**Growth-rate effect on the proteome of fructose-limited Cupriavidus necator H16: 0.25 versus 0.05 per hour**

Cupriavidus necator H16 was grown in fructose-limited chemostats. Cells at a dilution rate (equal to the growth rate) of 0.25 per hour are compared with cells at 0.05 per hour. Under carbon limitation, slower growth means stronger substrate scarcity. Proteins were measured by label-free mass spectrometry of whole-cell lysates.

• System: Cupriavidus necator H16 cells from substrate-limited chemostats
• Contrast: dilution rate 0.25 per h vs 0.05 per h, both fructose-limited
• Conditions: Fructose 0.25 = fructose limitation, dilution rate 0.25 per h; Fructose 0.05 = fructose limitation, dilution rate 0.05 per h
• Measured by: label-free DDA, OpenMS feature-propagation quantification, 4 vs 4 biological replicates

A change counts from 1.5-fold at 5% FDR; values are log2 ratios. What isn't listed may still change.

Of 4108 proteins tested, 145 were higher and 194 lower in “Fructose 0.25” than in “Fructose 0.05”.

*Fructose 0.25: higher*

| gene name | protein name | log2 fold change | replicates agreeing |
| --- | --- | --- | --- |
| H16_A1292 | ATP-dependent transcriptional regulator,MalT-family | +9.3 | 2/2 |
| H16_B0027 | Uncharacterized protein | +8.9 | 4/4 |
| H16_B0421 | Aldehyde dehydrogenase family protein | +6.9 | 3/3 |
| uppP | Undecaprenyl-diphosphatase | +6.8 | 4/4 |
| rtxD2 | Membrane fusion protein (MFP) family protein | +5.6 | 4/4 |
| H16_B0369 | Probable extra-cytoplasmic solute receptor | +5.0 | 3/3 |
| cobS2 | Cobalamin biosynthesis protein, putative cobalt chelatase | +4.9 | 4/4 |
| plcN3 | phospholipase C | +4.3 | 4/4 |
| H16_B1468 | PLP-dependent aminotransferase family protein | +4.2 | 4/4 |
| pntAa1 | NAD(P) transhydrogenase subunit alpha part 1 | +4.0 | 4/4 |
| H16_A1105 | Predicted nucleic acid-binding protein containing PIN domain | +3.9 | 4/4 |
| H16_B2469 | LysR family transcriptional regulator | +3.7 | 4/4 |
| H16_A1818 | Phosphate regulon transcriptional regulatory protein PhoB | +3.7 | 4/4 |
| cbbZC | Phosphoglycolate phosphatase, chromosomal | +3.6 | 4/4 |
| H16_B0753 | Acyl-CoA synthetase | +3.6 | 4/4 |
| H16_A2415 | DUF2955 domain-containing protein | +3.4 | 4/4 |
| H16_B2532 | CoA transferase | +3.3 | 4/4 |
| H16_A3201 | Enoyl-CoA hydratase | +3.3 | 4/4 |
| H16_B2052 | Predicted transcriptional regulator | +3.2 | 4/4 |
| H16_B1148 | Acyl-CoA synthetase | +2.9 | 4/4 |
| fdoH | Formate dehydrogenase beta subunit | +2.8 | 4/4 |
| PHG228 | Universal stress protein | +2.8 | 4/4 |
| H16_B0314 | Transcriptional regulator, GntR-family | +2.8 | 4/4 |
| H16_B2314 | Uncharacterized protein | +2.8 | 3/3 |
| H16_A3662 | ABC transporter ATP-binding protein | +2.7 | 4/4 |
| PHG264 | Hemerythrin domain-containing protein | +2.7 | 4/4 |
| wcaJ | Exopolysaccharide biosynthesis polyprenyl glycosylphosphotransferase | +2.6 | 4/4 |
| cbbS | Ribulose bisphosphate carboxylase small subunit, plasmid | +2.6 | 4/4 |
| acnB | Aconitate hydratase B | +2.5 | 4/4 |
| rhlE3 | ATP-dependent RNA helicase | +2.4 | 4/4 |
| H16_A2140 | Probable extra-cytoplasmic solute receptor | +2.4 | 4/4 |
| cbbGC | Glyceraldehyde-3-phosphate dehydrogenase, chromosomal | +2.4 | 4/4 |
| flhD | Flagellar transcriptional regulator FlhD | +2.4 | 4/4 |
| PHG231 | Phosphoribosyltransferase | +2.4 | 4/4 |
| H16_A0290 | ABC transporter ATP-binding protein | +2.4 | 4/4 |
| phaB3 | Acetoacetyl-CoA reductase | +2.4 | 4/4 |
| adh | Alcohol dehydrogenase | +2.4 | 4/4 |
| rpsL | Small ribosomal subunit protein uS12 | +2.3 | 4/4 |
| fimD | Outer membrane fimbrial usher porin, FUP family | +2.3 | 4/4 |
| H16_A1211 | Universal stress protein | +2.3 | 4/4 |
| bioB | Biotin synthase | +2.3 | 4/4 |
| PHG233 | Hemerythrin domain-containing protein | +2.3 | 4/4 |
| H16_A1470 | ABC transporter ATP-binding protein | +2.2 | 4/4 |
| H16_B1215 | GGDEF domain-containing protein | +2.2 | 4/4 |
| H16_B0777 | Flavoprotein FAD oxidoreductase | +2.1 | 4/4 |
| cheA1 | Chemotaxis protein CheA | +2.1 | 4/4 |
| H16_A3163 | RNB domain-containing ribonuclease | +2.1 | 4/4 |
| bioA | Adenosylmethionine-8-amino-7-oxononanoate aminotransferase | +2.1 | 4/4 |
| nirS | Nitrite reductase | +2.1 | 4/4 |
| rppH | RNA pyrophosphohydrolase | +2.1 | 4/4 |
| kguK | Putative 2-Ketogluconate kinase | +2.1 | 4/4 |
| H16_A1556 | Predicted thioesterase | +2.1 | 4/4 |
| H16_A0286 | ABC-type transporter, ATPase component: HAAT family | +2.0 | 4/4 |
| nrdD | Anaerobic class III ribonucleotide reductase | +2.0 | 4/4 |
| cbbZP | Phosphoglycolate phosphatase, plasmid | +2.0 | 4/4 |
| H16_A2267 | alanine transaminase | +2.0 | 4/4 |
| fdhA2 | FdhF/YdeP family oxidoreductase | +1.9 | 4/4 |
| cbbL2 | Ribulose bisphosphate carboxylase large chain, plasmid | +1.9 | 4/4 |
| phaP3 | Phasin (PHA-granule associated protein) | +1.9 | 4/4 |
| fbp2 | Fructose-1,6-bisphosphatase class 1 2 | +1.9 | 4/4 |
| cysD | Sulfate adenylyltransferase subunit 2 | +1.8 | 4/4 |
| groELb | 60 kDa chaperonin | +1.8 | 4/4 |
| hmp | Flavohemoprotein | +1.8 | 4/4 |
| cbbTC | Transketolase, chromosomal | +1.8 | 4/4 |
| cbbYP | Protein CbbY, plasmid | +1.8 | 4/4 |
| glyA | Serine hydroxymethyltransferase | +1.7 | 4/4 |
| ubiV | Ubiquinone biosynthesis protein UbiV | +1.7 | 4/4 |
| narL2 | Response regulator transcription factor | +1.7 | 4/4 |
| H16_B1854 | Alpha/beta fold hydrolase | +1.7 | 4/4 |
| metG | Methionine--tRNA ligase | +1.7 | 4/4 |
| carB2 | Carbamoyl phosphate synthase large chain | +1.7 | 4/4 |
| hemN | Oxygen-independent coproporphyrinogen III oxidase | +1.7 | 4/4 |
| H16_A0291 | Coenzyme F390 synthetase | +1.7 | 4/4 |
| ldh | L-lactate dehydrogenase | +1.7 | 4/4 |
| carA | Carbamoyl phosphate synthase small chain | +1.6 | 4/4 |
| gltB1 | Glutamate synthase [NADPH] large chain | +1.6 | 4/4 |
| ilvA | L-threonine dehydratase | +1.6 | 4/4 |
| thiJ | DJ-1/PfpI family protein | +1.6 | 4/4 |
| metB | O-succinylhomoserine sulfhydrylase | +1.6 | 4/4 |
| rnhB | Ribonuclease HII | +1.5 | 4/4 |
| metE | 5-methyltetrahydropteroyltriglutamate--homocysteine methyltransferase | +1.5 | 4/4 |
| pyrG | CTP synthase | +1.5 | 4/4 |
| phaP2 | Phasin | +1.5 | 4/4 |
| pyk2 | Pyruvate kinase | +1.5 | 4/4 |
| icd2 | Isocitrate dehydrogenase [NADP] | +1.4 | 4/4 |
| ilvC | Ketol-acid reductoisomerase (NADP(+)) | +1.4 | 4/4 |
| H16_A1067 | Acyl-CoA dehydrogenase | +1.4 | 4/4 |
| tyrB1 | Aminotransferase | +1.4 | 4/4 |
| rfaF2 | Lipopolysaccharide heptosyltransferase 1 | +1.4 | 4/4 |
| rpsD | Small ribosomal subunit protein uS4 | +1.4 | 4/4 |
| secA | Protein translocase subunit SecA | +1.4 | 4/4 |
| pyrX | Dihydroorotase | +1.4 | 4/4 |
| uvrA2 | UvrABC system protein A | +1.4 | 4/4 |
| thrC | Threonine synthase | +1.3 | 4/4 |
| ahcY | Adenosylhomocysteinase | +1.3 | 4/4 |
| tex | Transcriptional accessory protein | +1.3 | 4/4 |
| rpoD1 | RNA polymerase sigma factor RpoD | +1.3 | 4/4 |
| tyrB2 | Aspartate/tyrosine/aromatic aminotransferase | +1.3 | 4/4 |
| pyk3 | Pyruvate kinase | +1.3 | 4/4 |
| clpC2 | ATP-dependent Clp protease ATP-binding subunit | +1.3 | 4/4 |
| nuoG | NADH-quinone oxidoreductase | +1.3 | 4/4 |
| rpsU | Small ribosomal subunit protein bS21 | +1.2 | 4/4 |
| cysI1 | Nitrite/sulfite reductase | +1.2 | 4/4 |
| clpX | ATP-dependent Clp protease ATP-binding subunit ClpX | +1.2 | 4/4 |
| H16_A2274 | DUF47 domain-containing protein | +1.2 | 4/4 |
| H16_A2592 | Ferredoxin--NADP reductase 2 | +1.2 | 4/4 |
| recA | Protein RecA | +1.2 | 4/4 |
| rpoB | DNA-directed RNA polymerase subunit beta | +1.2 | 4/4 |
| fusA | Elongation factor G | +1.2 | 4/4 |
| cbbKC | Phosphoglycerate kinase, chromosomal | +1.2 | 4/4 |
| trpE | Anthranilate synthase component 1 | +1.2 | 4/4 |
| tyrS | Tyrosine--tRNA ligase | +1.2 | 4/4 |
| proS | Proline--tRNA ligase | +1.2 | 4/4 |
| rpoC | DNA-directed RNA polymerase subunit beta' | +1.1 | 4/4 |
| H16_A2998 | DUF934 domain-containing protein | +1.1 | 4/4 |
| hisZ | ATP phosphoribosyltransferase regulatory subunit | +1.1 | 4/4 |
| nadA | Quinolinate synthase | +1.1 | 4/4 |
| maeA | Malic enzyme (NAD-binding) | +1.1 | 4/4 |
| gyrB | DNA gyrase subunit B | +1.1 | 4/4 |
| edd1 | Phosphogluconate dehydratase | +1.1 | 4/4 |
| frcR | ROK family protein | +1.1 | 4/4 |
| maeB | Malic enzyme (NADP) | +1.1 | 4/4 |
| lysS | Lysine--tRNA ligase | +1.1 | 4/4 |
| H16_A1921 | Probable ATP-binding protein YbiT | +1.1 | 4/4 |
| fumA | Fumarate hydratase class I | +1.1 | 4/4 |
| rfbF | Glucose-1-phosphate cytidylyltransferase | +1.1 | 4/4 |
| ettA | Energy-dependent translational throttle protein EttA | +1.1 | 4/4 |
| nrdB | Ribonucleoside-diphosphate reductase subunit beta | +1.1 | 4/4 |
| rpsE | Small ribosomal subunit protein uS5 | +1.0 | 4/4 |
| cafA2 | Ribonuclease E | +1.0 | 4/4 |
| dxs | 1-deoxy-D-xylulose-5-phosphate synthase | +1.0 | 4/4 |
| H16_A1465 | Acetylornithine deacetylase/Succinyl-diaminopimelate desuccinylase or related deacylase | +1.0 | 4/4 |
| pnp | Polyribonucleotide nucleotidyltransferase | +1.0 | 4/4 |
| rplC | Large ribosomal subunit protein uL3 | +1.0 | 4/4 |
| glnA1 | Glutamine synthetase | +1.0 | 4/4 |
| trpS | Tryptophan--tRNA ligase | +1.0 | 4/4 |
| parA2 | ATPase involved in chromosome partitioning | +0.9 | 4/4 |
| leuC3 | 3-isopropylmalate dehydratase large subunit | +0.9 | 4/4 |
| typA | Large ribosomal subunit assembly factor BipA | +0.9 | 4/4 |
| rplS | Large ribosomal subunit protein bL19 | +0.9 | 4/4 |
| hisS | Histidine--tRNA ligase | +0.8 | 4/4 |
| sdhA | Succinate dehydrogenase flavoprotein subunit | +0.8 | 4/4 |
| gltD | Glutamate synthase [NADPH] small chain | +0.8 | 4/4 |
| eno | Enolase | +0.8 | 4/4 |
| efp | Elongation factor P | +0.8 | 4/4 |

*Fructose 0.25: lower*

| gene | protein | log2 fold change | replicates agreeing |
| --- | --- | --- | --- |
| H16_A0659 | DUF2875 domain-containing protein | -5.8 | 2/2 |
| PHG048 | Integrase | -5.6 | 3/3 |
| H16_B2423 | Periplasmic solute binding protein | -5.1 | 4/4 |
| rseP | Zinc metalloprotease | -4.7 | 4/4 |
| H16_A3209 | Uncharacterized protein | -4.6 | 4/4 |
| H16_B0794 | TRAP-type transporter, periplasmic component | -4.5 | 4/4 |
| phaP4 | Phasin (PHA-granule associated protein) | -4.5 | 4/4 |
| H16_A2514 | Uncharacterized protein | -4.4 | 4/4 |
| H16_B2491 | DUF427 domain-containing protein | -4.3 | 4/4 |
| H16_B1550 | DUF2188 domain-containing protein | -4.3 | 4/4 |
| H16_B0105 | Ferredoxin | -4.2 | 4/4 |
| gspF | General secretion pathway protein F | -4.2 | 4/4 |
| rfbC | dTDP-4-dehydrorhamnose 3,5-epimerase | -4.1 | 4/4 |
| H16_B0050 | Phosphoribosyltransferase | -4.0 | 4/4 |
| H16_A3626 | YMGG-like Gly-zipper domain-containing protein | -4.0 | 4/4 |
| H16_B2402 | DUF3606 domain-containing protein | -3.9 | 4/4 |
| H16_A0496 | DUF5666 domain-containing protein | -3.8 | 4/4 |
| H16_B2132 | Choline dehydrogenase | -3.8 | 3/3 |
| H16_B1276 | LysR family transcriptional regulator | -3.7 | 3/3 |
| H16_B1943 | Alpha/beta hydrolase | -3.7 | 4/4 |
| H16_B0221 | Uncharacterized protein | -3.7 | 4/4 |
| H16_B0849 | Acyl-CoA dehydrogenase | -3.7 | 4/4 |
| H16_B2078 | Transposase or inactivated derivative | -3.6 | 4/4 |
| H16_B2351 | SDR family NAD(P)-dependent oxidoreductase | -3.6 | 3/3 |
| H16_A2161 | Universal stress protein | -3.4 | 4/4 |
| tssB | Type VI secretion system contractile sheath small subunit | -3.4 | 4/4 |
| H16_B1151 | DUF1508 domain-containing protein | -3.4 | 4/4 |
| H16_B1984 | SDR family oxidoreductase | -3.4 | 4/4 |
| coxG1 | Carbon monoxide dehydrogenase | -3.4 | 4/4 |
| coxM1 | Carbon monoxide dehydrogenase homolog, medium chain | -3.4 | 4/4 |
| H16_A1618 | PA2169 family four-helix-bundle protein | -3.4 | 4/4 |
| nosC | Putative cytochrome c-type protein | -3.3 | 4/4 |
| hypC | Hydrogenase maturation factor HypC | -3.2 | 4/4 |
| H16_B2417 | DotU family type IV/VI secretion system protein | -3.1 | 4/4 |
| hypB3 | Hydrogenase maturation factor HypB | -3.1 | 4/4 |
| H16_A0106 | Lactoylglutathione lyase or related lyase | -3.1 | 4/4 |
| H16_B1405 | Carboxymuconolactone decarboxylase family protein | -3.1 | 4/4 |
| lysM | Potassium binding protein Kbp | -3.1 | 4/4 |
| H16_A1003 | Uncharacterized protein | -3.0 | 3/3 |
| H16_B2075 | DUF2950 domain-containing protein | -3.0 | 4/4 |
| H16_A0958 | Uncharacterized protein | -2.9 | 4/4 |
| H16_B2498 | Intracellular protease/amidase | -2.9 | 4/4 |
| H16_A1650 | RNA-binding protein | -2.9 | 3/3 |
| hoxI | Cyclic nucleotide-binding domain-containing protein | -2.9 | 4/4 |
| H16_B2239 | Peroxiredoxin | -2.9 | 4/4 |
| H16_A2157 | DUF5666 domain-containing protein | -2.9 | 4/4 |
| hoxY | NAD-reducing hydrogenase HoxS subunit delta | -2.8 | 4/4 |
| napB | Periplasmic nitrate reductase, electron transfer subunit | -2.8 | 4/4 |
| H16_A2092 | Alpha/beta fold hydrolase | -2.7 | 4/4 |
| H16_B0060 | Conserved hypothetical membrane protein | -2.7 | 4/4 |
| H16_B1117 | Phospholipid-binding protein | -2.7 | 4/4 |
| H16_B0088 | Probable extra-cytoplasmic solute receptor | -2.7 | 4/4 |
| cysG | uroporphyrinogen-III C-methyltransferase | -2.6 | 4/4 |
| H16_B0701 | UPF0229 protein H16_B0701 | -2.6 | 4/4 |
| H16_B1920 | Hydrolase | -2.6 | 4/4 |
| H16_B1934 | Phasin family protein | -2.6 | 4/4 |
| H16_A1520 | ABC-type transporter, periplasmic component: HAAT family | -2.6 | 4/4 |
| H16_B1969 | Uncharacterized protein | -2.5 | 4/4 |
| H16_A1883 | Probable extra-cytoplasmic solute receptor | -2.5 | 4/4 |
| H16_B2542 | Uncharacterized protein | -2.5 | 3/3 |
| H16_B2432 | Type VI secretion system tube protein Hcp | -2.4 | 4/4 |
| H16_A0960 | Uncharacterized protein | -2.4 | 4/4 |
| H16_B2249 | MoaD/ThiS family protein | -2.4 | 4/4 |
| H16_A1692 | SRPBCC family protein | -2.4 | 4/4 |
| ppiA | Peptidyl-prolyl cis-trans isomerase | -2.4 | 4/4 |
| hoxM | Hydrogenase expression/formation protein HoxM | -2.4 | 4/4 |
| H16_A0158 | DUF1840 domain-containing protein | -2.4 | 4/4 |
| H16_B1645 | VOC family protein | -2.4 | 4/4 |
| H16_B2136 | Vanillate O-demethylase oxidoreductase VanB | -2.3 | 4/4 |
| H16_A3055 | Glyoxalase | -2.3 | 4/4 |
| H16_A1249 | Uncharacterized protein | -2.3 | 4/4 |
| tpx | Thiol peroxidase | -2.3 | 4/4 |
| H16_B0912 | Probable extra-cytoplasmic solute receptor | -2.3 | 4/4 |
| hoxU | NAD-reducing hydrogenase HoxS subunit gamma | -2.3 | 4/4 |
| caa | carbonic anhydrase | -2.3 | 4/4 |
| napD | Chaperone NapD | -2.3 | 4/4 |
| H16_B1258 | Uncharacterized protein | -2.3 | 4/4 |
| H16_A2512 | Uncharacterized protein | -2.2 | 4/4 |
| H16_A2215 | Dienelactone hydrolase family protein | -2.2 | 4/4 |
| ycaC | Hydrolase | -2.2 | 4/4 |
| holC | DNA polymerase III chi subunit | -2.2 | 4/4 |
| H16_A0431 | Putative pterin-4-alpha-carbinolamine dehydratase | -2.2 | 4/4 |
| H16_A1592 | Hypothetical membrane spanning protein | -2.2 | 4/4 |
| H16_A2498 | ABC-type sugar transporter, periplasmic component | -2.2 | 4/4 |
| H16_B0621 | Response regulator transcription factor | -2.2 | 4/4 |
| H16_A3148 | VOC family protein | -2.2 | 4/4 |
| hoxG | Uptake hydrogenase large subunit | -2.1 | 4/4 |
| hoxF | NAD-reducing hydrogenase HoxS subunit alpha | -2.1 | 4/4 |
| H16_B1613 | MoxR family ATPase | -2.1 | 4/4 |
| H16_A3428 | Probable extra-cytoplasmic solute receptor | -2.1 | 4/4 |
| H16_A2290 | Acyl carrier protein phosphodiesterase | -2.1 | 4/4 |
| sodA | Superoxide dismutase | -2.1 | 4/4 |
| H16_B2087 | Response regulator transcription factor | -2.1 | 4/4 |
| H16_B1069 | Uncharacterized protein | -2.1 | 4/4 |
| hoxH | NAD-reducing hydrogenase HoxS subunit beta | -2.0 | 4/4 |
| H16_A1273 | DUF2950 domain-containing protein | -2.0 | 4/4 |
| H16_A3181 | DUF2147 domain-containing protein | -2.0 | 4/4 |
| H16_B2439 | Probable extra-cytoplasmic solute receptor | -2.0 | 4/4 |
| hisJ | ABC-type transporter, periplasmic component: PAAT family | -2.0 | 4/4 |
| H16_B0346 | Probable extra-cytoplasmic solute receptor | -2.0 | 4/4 |
| H16_B2250 | Glycosyl hydrolase | -2.0 | 4/4 |
| H16_A0993 | Membrane protein | -2.0 | 4/4 |
| H16_B2499 | Penicillin G acylase | -1.9 | 4/4 |
| H16_A2642 | ABC transporter substrate-binding protein | -1.9 | 4/4 |
| coxL1 | Aerobic-type carbon monoxide dehydrogenase homolog, large subunit | -1.9 | 4/4 |
| hypB2 | Hydrogenase maturation factor HypB | -1.9 | 4/4 |
| H16_B2397 | Acetyltransferase | -1.9 | 4/4 |
| H16_A2153 | Probable extra-cytoplasmic solute receptor | -1.9 | 4/4 |
| H16_A0771 | ABC-type transporter, periplasmic component: PAAT family | -1.9 | 4/4 |
| H16_A1392 | Uncharacterized protein | -1.9 | 4/4 |
| H16_A2162 | Probable extra-cytoplasmic solute receptor | -1.9 | 4/4 |
| H16_A0147 | Alpha/beta fold hydrolase | -1.9 | 4/4 |
| H16_A1555 | Probable extra-cytoplasmic solute receptor | -1.9 | 4/4 |
| H16_A1508 | C4-dicarboxylate ABC transporter substrate-binding protein | -1.8 | 4/4 |
| fabI2 | Enoyl-[acyl-carrier-protein] reductase [NADH] | -1.8 | 4/4 |
| hypB | Hydrogenase maturation factor HypB | -1.8 | 4/4 |
| bfr3 | Bacterioferritin | -1.8 | 4/4 |
| H16_A0376 | O-linked N-acetylglucosamine transferase OGT | -1.8 | 4/4 |
| accC3 | Biotin carboxylase | -1.8 | 4/4 |
| hypA | Hydrogenase maturation factor HypA | -1.8 | 4/4 |
| H16_B2345 | PRC-barrel domain containing protein | -1.7 | 4/4 |
| H16_B0177 | Dodecin domain-containing protein | -1.7 | 4/4 |
| hoxW | Hydrogenase maturation protease | -1.7 | 4/4 |
| pip | Proline iminopeptidase | -1.7 | 4/4 |
| H16_A3022 | ABC transporter permease | -1.7 | 4/4 |
| phnD2 | ABC-type transporter, periplasmic component: PhnT family | -1.7 | 4/4 |
| H16_B2415 | ImpA N-terminal domain-containing protein | -1.7 | 4/4 |
| pspE1 | Rhodanese-related sulfurtransferase | -1.7 | 4/4 |
| H16_A2123 | Glyoxalase/bleomycin resistance/dioxygenase family protein | -1.7 | 4/4 |
| H16_A2377 | NADPH:quinone oxidoreductase | -1.7 | 4/4 |
| H16_A0432 | Uncharacterized MobA-related protein | -1.7 | 4/4 |
| H16_B0592 | Uncharacterized protein | -1.7 | 4/4 |
| H16_A1917 | Glutamine amidotransferase | -1.6 | 4/4 |
| H16_A0495 | Ysc84 actin-binding domain-containing protein | -1.6 | 4/4 |
| H16_B0587 | Acyl-CoA thioesterase | -1.6 | 4/4 |
| H16_B1828 | ABC transporter substrate-binding protein | -1.6 | 4/4 |
| H16_B1968 | BLUF domain-containing protein | -1.6 | 4/4 |
| nrpC | Non-ribosomal peptide synthetase | -1.6 | 4/4 |
| tssE | Type VI secretion system baseplate subunit TssE | -1.6 | 4/4 |
| H16_A3102 | Glutathione peroxidase | -1.6 | 4/4 |
| H16_A3389 | Response regulator containing a LytTR DNA-binding domain | -1.6 | 4/4 |
| H16_A3285 | Probable extra-cytoplasmic solute receptor | -1.6 | 4/4 |
| H16_A0980 | Uncharacterized protein | -1.6 | 4/4 |
| H16_B0857 | Polyketide cyclase | -1.5 | 4/4 |
| H16_A1649 | 3-Demethylubiquinone-9 3-methyltransferase | -1.5 | 4/4 |
| pilN2 | Ferrous iron transporter B | -1.5 | 4/4 |
| H16_B0061 | ABC transporter permease | -1.5 | 4/4 |
| H16_A3330 | Alcohol dehydrogenase | -1.5 | 4/4 |
| H16_A0365 | Insulinase family protein | -1.5 | 4/4 |
| ubiE2 | Methyltransferase domain-containing protein | -1.5 | 4/4 |
| H16_B1448 | Probable extra-cytoplasmic solute receptor | -1.5 | 4/4 |
| H16_B1600 | ABC-type transporter, periplasmic component | -1.5 | 4/4 |
| H16_A1691 | Aldo/keto reductase | -1.5 | 4/4 |
| H16_B1106 | Uncharacterized protein | -1.4 | 4/4 |
| H16_A2230 | Putative 4-hydroxy-4-methyl-2-oxoglutarate aldolase | -1.4 | 4/4 |
| H16_A1648 | Glutathione S-transferase | -1.4 | 4/4 |
| H16_B2414 | Uncharacterized protein | -1.4 | 4/4 |
| hypF1 | Carbamoyltransferase HypF homolog | -1.4 | 4/4 |
| cpoB | Cell division coordinator CpoB | -1.4 | 4/4 |
| H16_A2122 | Arylesterase protein | -1.4 | 4/4 |
| H16_B0512 | Probable extra-cytoplasmic solute receptor | -1.3 | 4/4 |
| H16_A3298 | ABC transporter substrate-binding protein | -1.3 | 4/4 |
| pta1 | Phosphate acetyltransferase | -1.3 | 4/4 |
| H16_A1165 | Fe-S assembly protein IscX | -1.3 | 4/4 |
| murF | UDP-N-acetylmuramoyl-tripeptide--D-alanyl-D-alanine ligase | -1.3 | 4/4 |
| H16_A0364 | Insulinase family protein | -1.3 | 4/4 |
| H16_B0689 | Uncharacterized protein | -1.3 | 4/4 |
| H16_A2739 | Dienelactone hydrolase family protein | -1.3 | 4/4 |
| H16_B1585 | YciI family protein | -1.3 | 4/4 |
| H16_B0054 | GntR family transcriptional regulator | -1.2 | 4/4 |
| coxL2 | Aerobic-type carbon monoxide dehydrogenase homolog, large subunit | -1.2 | 4/4 |
| H16_A1533 | NADP-dependent oxidoreductase | -1.2 | 4/4 |
| H16_A0011 | Beta protein | -1.2 | 4/4 |
| H16_A0978 | Putative Flp pilus-assembly TadG-like N-terminal domain-containing protein | -1.2 | 4/4 |
| H16_A0964 | Carboxymuconolactone decarboxylase-like domain-containing protein | -1.2 | 4/4 |
| H16_A2791 | Uncharacterized protein | -1.2 | 4/4 |
| katG | Catalase-peroxidase | -1.2 | 4/4 |
| frnE | DsbA family oxidoreductase | -1.2 | 4/4 |
| H16_A2094 | DUF2817 domain-containing protein | -1.2 | 4/4 |
| PHG151 | DUF2813 domain-containing protein | -1.1 | 4/4 |
| H16_A1328 | DctP family TRAP transporter solute-binding subunit | -1.1 | 4/4 |
| H16_B1582 | DUF1254 domain-containing protein | -1.1 | 4/4 |
| pxpA | 5-oxoprolinase subunit A | -1.1 | 4/4 |
| bkdB | Dihydrolipoamide acetyltransferase component of pyruvate dehydrogenase complex | -1.1 | 4/4 |
| hypE | Carbamoyl dehydratase HypE | -1.0 | 4/4 |
| H16_A1019 | ABC-type transporter, periplasmic component: SulT family | -1.0 | 4/4 |
| frcK | Carbohydrate kinase | -1.0 | 4/4 |
| H16_A1121 | C-type cytochrome | -1.0 | 4/4 |
| H16_A0355 | Pirin family protein | -1.0 | 4/4 |
| hupB3 | DNA-binding protein HU family | -0.9 | 4/4 |
| dppA1b | Glutathione-binding protein GsiB | -0.9 | 4/4 |
| H16_A1372 | Response regulator transcription factor | -0.8 | 4/4 |
| H16_A0186 | hydroxymethylglutaryl-CoA lyase | -0.8 | 4/4 |
| atpC | ATP synthase epsilon chain | -0.7 | 4/4 |

The Rubisco small subunit CbbS and the cbb-operon phosphoglycolate phosphatase CbbZC rise with faster growth on fructose. The phasin PhaP4 and the type VI secretion sheath protein TssB are lower at the faster rate.